Escherichia coli nadE (NH(3)-dependent NAD(+) synthetase)

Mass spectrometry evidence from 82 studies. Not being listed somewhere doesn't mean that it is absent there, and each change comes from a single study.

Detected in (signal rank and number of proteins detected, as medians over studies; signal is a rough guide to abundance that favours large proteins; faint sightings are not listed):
- cultured cells (Escherichia coli with Eggerthella lenta) — #270 of 1300 (1 study)
- adhered cells — #240 of 1000 (1 study)
- cultured cells (Escherichia coli with Piromyces finnis) — #310 of 1600 (1 study)
- cultured cells (Escherichia coli with Escherichia virus T7) — #440 of 2700 (1 study)
- cultured cells (Escherichia coli with Escherichia phage hildybeyeler) — #420 of 2400 (1 study)
- cultured cells — #340 of 1600 (72 studies, middle half 260 to 460)
- biofilm — #450 of 2100 (2 studies, 350 to 550)
- SNU-C5 cells (Homo sapiens with Escherichia coli) — #5300 of 9100 (1 study)

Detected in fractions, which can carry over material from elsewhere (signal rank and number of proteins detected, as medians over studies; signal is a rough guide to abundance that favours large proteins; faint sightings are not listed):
- cultured cells, soluble fraction — #320 of 2100 (1 study)
- cultured cells, insoluble fraction — #360 of 2100 (1 study)
- cultured cells, Tris-soluble fraction — #240 of 830 (1 study)
- culture medium (Escherichia phage lambda with Escherichia coli) — #340 of 1500 (1 study)
- cultured cells, soluble high molecular weight fraction — #550 of 1800 (1 study)

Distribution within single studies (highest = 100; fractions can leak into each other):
- fractions of cultured cells: Tris-soluble fraction 100

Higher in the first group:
- soluble fraction of E. coli delta metC cells grown in minimal medium to stationary phase; Resc4 expression vs natural metC expression: 1.5-fold (n=3)
- human SNU-C5 colorectal cancer cells; EPEC-0 infection (2 h) vs uninfected: 13-fold (n=2)
- human SNU-C5 colorectal cancer cells; EPEC-1 infection (2 h) vs uninfected: 65-fold (n=2)
- human SNU-C5 colorectal cancer cells; EPEC-2 infection (2 h) vs uninfected: 59-fold (n=2)
- human SNU-C5 colorectal cancer cells; EPEC-1 TirAA infection (2 h) vs uninfected: 82-fold (n=2)

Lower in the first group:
- biofilms of Escherichia coli strain Ec223; TMN vs water control: 1.6-fold (n=4)
- Escherichia coli W3110 Δrha cells carrying a rhamnose-inducible expression vector, grown in LB; periplasmic hGH production (DsbA signal peptide) vs empty vector: 4.1-fold (n=3)
- Escherichia coli W3110 Δrha cells carrying a rhamnose-inducible expression vector, grown in LB; periplasmic hGH production (OmpA signal peptide) vs empty vector: 2.3-fold (n=3)
- Escherichia coli K-12 MG1655 cultures; 5x rnpA49 amplification vs rnpA49 parent, both at 30 C: 1.4-fold (n=2)
- Escherichia coli K-12 MG1655 cultures; 5x rnpA49 amplification vs rnpA49 parent, both at 40 C: 1.6-fold (n=2)
- Escherichia coli cells grown in M9 minimal medium; glucose plus casamino acids vs glucose only, strain LY177: 1.6-fold (n=3)

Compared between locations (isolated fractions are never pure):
- Escherichia coli K-12 MG1655 cells grown in LB to early stationary phase; Tris/Triton X-100-soluble fraction vs Tris-soluble fraction: quantified only in Tris-soluble (n=3)
- Escherichia coli cultured cells; outer membrane vesicles vs parent whole bacteria: 6.5-fold higher (n=3)